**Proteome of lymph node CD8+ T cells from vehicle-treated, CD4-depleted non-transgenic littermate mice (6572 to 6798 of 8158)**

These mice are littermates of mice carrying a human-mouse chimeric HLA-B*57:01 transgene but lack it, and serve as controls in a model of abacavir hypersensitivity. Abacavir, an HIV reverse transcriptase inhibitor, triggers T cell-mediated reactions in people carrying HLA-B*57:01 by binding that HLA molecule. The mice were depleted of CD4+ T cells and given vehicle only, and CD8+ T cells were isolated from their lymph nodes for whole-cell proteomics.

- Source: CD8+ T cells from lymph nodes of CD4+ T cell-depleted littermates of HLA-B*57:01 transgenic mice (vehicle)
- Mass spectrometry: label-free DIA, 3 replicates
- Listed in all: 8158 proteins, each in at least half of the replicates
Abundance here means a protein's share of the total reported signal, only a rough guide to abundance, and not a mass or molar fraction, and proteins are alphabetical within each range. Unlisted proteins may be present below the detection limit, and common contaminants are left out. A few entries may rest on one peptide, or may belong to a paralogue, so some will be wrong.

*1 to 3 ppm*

| Gene name | Protein name |
| --- | --- |
| Aar2 | Protein AAR2 homolog |
| Abcb6 | ATP-binding cassette sub-family B member 6 |
| Abcg2 | Broad substrate specificity ATP-binding cassette transporter ABCG2 |
| Abl2 | Tyrosine-protein kinase ABL2 |
| Acsl3 | Fatty acid CoA ligase Acsl3 |
| Adss1 | Adenylosuccinate synthetase isozyme 1 |
| Afdn | Afadin |
| Aig1 | Androgen-induced gene 1 protein |
| Amt | Aminomethyltransferase, mitochondrial |
| Ank1 | Ankyrin-1 |
| Aopep | Aminopeptidase O |
| Ap5z1 | AP-5 complex subunit zeta-1 |
| Apc | Adenomatous polyposis coli protein |
| Apex2 | DNA-(apurinic or apyrimidinic site) endonuclease 2 |
| Apoa4 | Apolipoprotein A-IV |
| Apobec2 | C->U-editing enzyme APOBEC-2 |
| Apoh | Beta-2-glycoprotein 1 |
| Arl6 | ADP-ribosylation factor-like protein 6 |
| Atf7 | Cyclic AMP-dependent transcription factor ATF-7 |
| Atg101 | Autophagy-related protein 101 |
| Bag3 | BAG family molecular chaperone regulator 3 |
| Bmal1 | Basic helix-loop-helix ARNT-like protein 1 |
| Bmi1 | Polycomb complex protein BMI-1 |
| Cables2 | CDK5 and ABL1 enzyme substrate 2 |
| Cbfa2t2 | Protein CBFA2T2 |
| Cbr3 | Carbonyl reductase [NADPH] 3 |
| Ccnt2 | Cyclin-T2 |
| Cd36 | Platelet glycoprotein 4 |
| Cd3d | T-cell surface glycoprotein CD3 delta chain |
| Cd40 | Tumor necrosis factor receptor superfamily member 5 |
| Cd9 | CD9 antigen |
| Cdadc1 | Cytidine and dCMP deaminase domain-containing protein 1 |
| Cdc42bpg | Serine/threonine-protein kinase MRCK gamma |
| Cdca8 | Borealin |
| Cenpp | Centromere protein P |
| Cep76 | Centrosomal protein of 76 kDa |
| Ces2c | Acylcarnitine hydrolase |
| Chaf1a | Chromatin assembly factor 1 subunit A |
| Cmtr2 | Cap-specific mRNA (nucleoside-2'-O-)-methyltransferase 2 |
| Cpne2 | Copine-2 |
| Cyp4f3 | Cytochrome P450 4F3 |
| Dcaf15 | DDB1- and CUL4-associated factor 15 |
| Dlg3 | Disks large homolog 3 |
| Dmac2l | ATP synthase subunit s, mitochondrial |
| Dnajb12 | DnaJ homolog subfamily B member 12 |
| Dnase1l1 | Deoxyribonuclease-1-like 1 |
| Dntt | DNA nucleotidylexotransferase |
| Dolpp1 | Dolichyldiphosphatase 1 |
| Dpysl3 | Dihydropyrimidinase-related protein 3 |
| Eaf1 | ELL-associated factor 1 |
| Eif1b | Eukaryotic translation initiation factor 1b |
| Eng | Endoglin |
| Enpp1 | Ectonucleotide pyrophosphatase/phosphodiesterase family member 1 |
| Entpd4 | Ectonucleoside triphosphate diphosphohydrolase 4 |
| Epb41l3 | Band 4.1-like protein 3 |
| Eppk1 | Epiplakin |
| Eri3 | ERI1 exoribonuclease 3 |
| Erlin1 | Erlin-1 |
| F2rl1 | Proteinase-activated receptor 2 |
| Faap100 | Fanconi anemia core complex-associated protein 100 |
| Faap20 | Fanconi anemia core complex-associated protein 20 |
| Fahd1 | Oxaloacetate tautomerase FAHD1, mitochondrial |
| Fam171a2 | Protein FAM171A2 |
| Fam193b | Protein FAM193B |
| Fam53b | Protein FAM53B |
| Fanci | Fanconi anemia group I protein homolog |
| Fbn1 | Fibrillin-1 |
| Fbxo21 | F-box only protein 21 |
| Fbxo42 | F-box only protein 42 |
| Fchsd1 | F-BAR and double SH3 domains protein 1 |
| Fgb | Fibrinogen beta chain |
| Fgr | Tyrosine-protein kinase Fgr |
| Fhl2 | Four and a half LIM domains protein 2 |
| Fitm2 | Acyl-coenzyme A diphosphatase FITM2 |
| Frmd4a | FERM domain-containing protein 4A |
| Fut7 | Alpha-(1,3)-fucosyltransferase 7 |
| Gins3 | DNA replication complex GINS protein PSF3 |
| Glce | D-glucuronyl C5-epimerase |
| Golga1 | Golgin subfamily A member 1 |
| Gpt2 | Alanine aminotransferase 2 |
| Gsta4 | Glutathione S-transferase A4 |
| Gstm5 | Glutathione S-transferase Mu 5 |
| Gtpbp10 | GTP-binding protein 10 |
| Gypc | Glycophorin-C |
| Gzmb | Granzyme B(G,H) |
| Harbi1 | Putative nuclease HARBI1 |
| Helq | Helicase POLQ-like |
| Hif1an | Hypoxia-inducible factor 1-alpha inhibitor |
| Hk3 | Hexokinase-3 |
| Hmgn2 | Non-histone chromosomal protein HMG-17 |
| Hs2st1 | Heparan sulfate 2-O-sulfotransferase 1 |
| Ice2 | Little elongation complex subunit 2 |
| Ikzf4 | Zinc finger protein Eos |
| Impact | Protein IMPACT |
| Irf6 | Interferon regulatory factor 6 |
| Itga2 | Integrin alpha-2 |
| Itgb3 | Integrin beta-3 |
| Jup | Junction plakoglobin |
| Kalrn | Kalirin |
| Khk | Ketohexokinase |
| Kif20b | Kinesin-like protein KIF20B |
| Kif3a | Kinesin-like protein KIF3A |
| Klhdc2 | Kelch domain-containing protein 2 |
| Klhl15 | Kelch-like protein 15 |
| Klra1 | T-cell surface glycoprotein YE1/48 |
| Klrk1 | NKG2-D type II integral membrane protein |
| Lclat1 | Lysocardiolipin acyltransferase 1 |
| Lcor | Ligand-dependent corepressor |
| Ldhd | Probable D-lactate dehydrogenase, mitochondrial |
| Lrp10 | Low-density lipoprotein receptor-related protein 10 |
| Mcub | Calcium uniporter regulatory subunit MCUb, mitochondrial |
| Mettl21A | Protein N-lysine methyltransferase METTL21A |
| Miga2 | Mitoguardin 2 |
| Mlxip | MLX-interacting protein |
| Mospd1 | Motile sperm domain-containing protein 1 |
| Mrm3 | rRNA methyltransferase 3, mitochondrial |
| Mrps18c | Small ribosomal subunit protein bS18m |
| Mrs2 | Magnesium transporter MRS2 homolog, mitochondrial |
| Mtf1 | Metal regulatory transcription factor 1 |
| Mtfmt | Methionyl-tRNA formyltransferase, mitochondrial |
| Mtmr14 | Phosphatidylinositol-3,5-bisphosphate 3-phosphatase MTMR14 |
| Mtus1 | Microtubule-associated tumor suppressor 1 homolog |
| Myh6 | Myosin-6 |
| Myo1b | Unconventional myosin-Ib |
| N4bp3 | NEDD4-binding protein 3 |
| Naaa | N-acylethanolamine-hydrolyzing acid amidase |
| Naf1 | H/ACA ribonucleoprotein complex non-core subunit NAF1 |
| Naif1 | Nuclear apoptosis-inducing factor 1 |
| Ndfip1 | NEDD4 family-interacting protein 1 |
| Ndor1 | NADPH-dependent diflavin oxidoreductase 1 |
| Nid1 | Nidogen-1 |
| Nkx1-2 | NK1 transcription factor-related protein 2 |
| Nmrk1 | Nicotinamide riboside kinase 1 |
| Nr4a3 | Nuclear receptor subfamily 4 group A member 3 |
| Nrp1 | Neuropilin-1 |
| Nubp1 | Cytosolic Fe-S cluster assembly factor NUBP1 |
| Nudcd2 | NudC domain-containing protein 2 |
| Nusap1 | Nucleolar and spindle-associated protein 1 |
| Olfm2 | Noelin-2 |
| Otud5 | OTU domain-containing protein 5 |
| P04213 | T-cell receptor beta chain V region C5 |
| P2rx7 | P2X purinoceptor 7 |
| Paip2 | Polyadenylate-binding protein-interacting protein 2 |
| Pcgf1 | Polycomb group RING finger protein 1 |
| Pclaf | PCNA-associated factor |
| Pex12 | Peroxisome assembly protein 12 |
| Phf12 | PHD finger protein 12 |
| Phf20 | PHD finger protein 20 |
| Pign | GPI ethanolamine phosphate transferase 1 |
| Pik3r2 | Phosphatidylinositol 3-kinase regulatory subunit beta |
| Plg | Plasminogen |
| Pmm1 | Phosphomannomutase 1 |
| Poglut2 | Protein O-glucosyltransferase 2 |
| Poli | DNA polymerase iota |
| Polr1h | DNA-directed RNA polymerase I subunit RPA12 |
| Polr2f | DNA-directed RNA polymerases I, II, and III subunit RPABC2 |
| Polr3g | DNA-directed RNA polymerase III subunit RPC7 |
| Ppfia3 | Liprin-alpha-3 |
| Ppp6r2 | Serine/threonine-protein phosphatase 6 regulatory subunit 2 |
| Prex2 | Phosphatidylinositol 3,4,5-trisphosphate-dependent Rac exchanger 2 protein |
| Q9CR55 | UPF0547 protein C16orf87 homolog |
| Rab11fip4 | Rab11 family-interacting protein 4 |
| Rad17 | Cell cycle checkpoint protein RAD17 |
| Ralgps2 | Ras-specific guanine nucleotide-releasing factor RalGPS2 |
| Rap1gap2 | Rap1 GTPase-activating protein 2 |
| Rccd1 | RCC1 domain-containing protein 1 |
| Rexo1 | RNA exonuclease 1 homolog |
| Rffl | E3 ubiquitin-protein ligase rififylin |
| Rgcc | Regulator of cell cycle RGCC |
| Rhbdd3 | Rhomboid domain-containing protein 3 |
| Ric1 | Guanine nucleotide exchange factor subunit RIC1 |
| Rlig1 | RNA ligase 1 |
| Rnf121 | E3 ubiquitin ligase Rnf121 |
| Rnf170 | E3 ubiquitin-protein ligase RNF170 |
| RO60 | RNA-binding protein Ro60 |
| Rp2 | Protein XRP2 |
| Rpusd3 | Mitochondrial mRNA pseudouridine synthase Rpusd3 |
| Rrm2 | Ribonucleoside-diphosphate reductase subunit M2 |
| Rsad1 | Radical S-adenosyl methionine domain-containing protein 1, mitochondrial |
| S100a8 | Protein S100-A8 |
| Sdcbp | Syntenin-1 |
| Selplg | P-selectin glycoprotein ligand 1 |
| Sgf29 | SAGA-associated factor 29 |
| Sh2b1 | SH2B adapter protein 1 |
| Sla | Src-like-adapter |
| Slc2a1 | Solute carrier family 2, facilitated glucose transporter member 1 |
| Slc35e2a | Solute carrier family 35 member E2A |
| Slc35f6 | Solute carrier family 35 member F6 |
| Slc37a1 | Glucose-6-phosphate exchanger SLC37A1 |
| Slf2 | SMC5-SMC6 complex localization factor protein 2 |
| Snrnp25 | U11/U12 small nuclear ribonucleoprotein 25 kDa protein |
| Snrnp35 | U11/U12 small nuclear ribonucleoprotein 35 kDa protein |
| Snx25 | Sorting nexin-25 |
| Snx29 | Sorting nexin-29 |
| Sorcs2 | VPS10 domain-containing receptor SorCS2 |
| Ssbp3 | Single-stranded DNA-binding protein 3 |
| Stab2 | Stabilin-2 |
| Syap1 | Synapse-associated protein 1 |
| Syt6 | Synaptotagmin-6 |
| Tasor2 | Protein TASOR 2 |
| Tbc1d14 | TBC1 domain family member 14 |
| Tepsin | AP-4 complex accessory subunit Tepsin |
| Tesc | Calcineurin B homologous protein 3 |
| Tex2 | Testis-expressed protein 2 |
| Tjp2 | Tight junction protein 2 |
| Tmcc1 | Transmembrane and coiled-coil domains protein 1 |
| Tmem131l | Transmembrane protein 131-like |
| Tmem160 | Transmembrane protein 160 |
| Tmem231 | Transmembrane protein 231 |
| Tmem35b | Transmembrane protein 35B |
| Tprn | Taperin |
| Tpx2 | Targeting protein for Xklp2 |
| Trmt44 | Probable tRNA (uracil-O(2)-)-methyltransferase |
| Tsr3 | 18S rRNA aminocarboxypropyltransferase |
| Ubxn8 | UBX domain-containing protein 8 |
| Ugt1a7 | UDP-glucuronosyltransferase 1A7 |
| Usp32 | Ubiquitin carboxyl-terminal hydrolase 32 |
| Uxs1 | UDP-glucuronic acid decarboxylase 1 |
| Zbtb45 | Zinc finger and BTB domain-containing protein 45 |
| Zbtb7b | Zinc finger and BTB domain-containing protein 7B |
| Zfp1 | Zinc finger protein 1 |
| Zfp36l2 | mRNA decay activator protein ZFP36L2 |
| Zmat1 | Zinc finger matrin-type protein 1 |
| Zmat3 | Zinc finger matrin-type protein 3 |
| Znf445 | Zinc finger protein 445 |
| Znf628 | Zinc finger protein 628 |
| Znf672 | Zinc finger protein 672 |